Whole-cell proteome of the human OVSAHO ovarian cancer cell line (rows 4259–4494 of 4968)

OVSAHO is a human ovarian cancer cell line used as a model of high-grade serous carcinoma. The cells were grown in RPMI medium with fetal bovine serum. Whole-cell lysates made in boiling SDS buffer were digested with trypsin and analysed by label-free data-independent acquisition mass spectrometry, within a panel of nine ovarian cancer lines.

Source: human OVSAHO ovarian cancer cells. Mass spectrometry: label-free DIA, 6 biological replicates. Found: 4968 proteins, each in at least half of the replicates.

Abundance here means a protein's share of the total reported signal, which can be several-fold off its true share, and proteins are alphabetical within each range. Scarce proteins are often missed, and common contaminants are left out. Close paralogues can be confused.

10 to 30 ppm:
ALDH1A1; ATP6V0A2; CBLL1; CTDP1; EDRF1; GINS3; GTF2H2/GTF2H2C; HSPA12A; IFIT3; IKBKB; LONP2; LRRFIP2; MED29; NTMT1; PALM2AKAP2; PIP4K2A; SMG9; SORL1; SPAG7; TMEM41A; TRAPPC2L.
TRIM56; TRIT1; WDR26; ZC3H7A.

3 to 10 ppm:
AAR2; ABCB6; ACTR5; AHDC1; AKAP1; AKAP13; APOBEC3B; ARHGAP10; ARID1A; ARIH2; ASCC1; ATP11A; ATRX; AURKB; BAG5; BLOC1S3; BORCS7; BRD3; C1orf52; CAMSAP2; CAPN5; CBR3; CCNB1; CD109; CDR2L; CDYL.
CEMIP2; CEP41; CIT; CKS2; CLDN1; CLYBL; CNNM3; COG3; COMMD9; COQ5; COQ9; CP; CRY1; CRYZL1; CTIF; CTSL; DAXX; DECR2; DHRS11; DNAJB2; DNAJC1; DNAJC21; DSCC1; DUS3L; EHBP1; EIF2AK4.
ELMO2; ELOVL5; ELP4; EMC8; EP300/CREBBP; EP400; EPB41; EPB41L5; EPHB4; ESF1; EXOSC1; FAM107B; FAM83D; FAR1; FBXO4; FBXW11; FHIT; FKBP10; FRMD8; FUCA2; FYCO1; GABARAPL2; GLUD2; GNPAT; GOLPH3L; GSDME.
GTPBP3; HDAC6; HEATR5B; HKDC1; HMBS; HMGA2; HPF1; HSD17B7; ITSN2; KDM5C; KIAA1143; KIAA2013; KIF3B; KLHDC4; KLHL13; LGALS9; LMBR1; LRRC14; MAN1A2; MAP7D3; MBD1; MED1; METTL26; METTL2B/METTL2A; MID1; MINK1.
MIOS; MLST8; MORC2; MRPS31; MT-ND4; MTFR1L; MTMR6; MTRR; MYO5A; NAA20; NAB2; NAF1; NEDD1; NFXL1; NOM1; NT5DC3; NUDT4; NUMBL; NUP58; NVL; OARD1; OGDHL; ORC3; ORC4; PARS2; PATL1.
PAXBP1; PDE6D; PIP4K2B; PLEKHA2; POLR1G; POMGNT1; POMGNT2; POMP; PPP1R11; PPP1R18; PRIM1; PRR36; PSG8; PYGO2; QSOX2; RALBP1; RASSF2; RB1; RBM5; REEP6; REL; RFC1; RFX1; RFX5; RIGI; RIOK3.
RNF2; RNF220; RNGTT; RPS6KB1; RYBP; SCAF4; SDE2; SDF2; SEC14L2; SELENOO; SFN; SFT2D2; SHROOM3; SIPA1L3; SNCA; SNUPN; SNX7; SPATS2; SPECC1; SPECC1L; STIM1; SURF2; SYNE2; TAF4; TAF6; TARBP2.
TCEAL4; TELO2; TFCP2; TGS1; TIMELESS; TJP3; TMED5; TMTC3; TOM1L1; TP53I11; TRAPPC6B; TRMT2A; TSEN15; TWNK; UHRF1; URGCP; UXS1; VAMP2; VAMP3; VIPAS39; VPS26B; VPS33B; VPS8; VTI1B; WDR54; ZBTB8OS.
ZGPAT; ZNF629; ZNG1B/ZNG1A.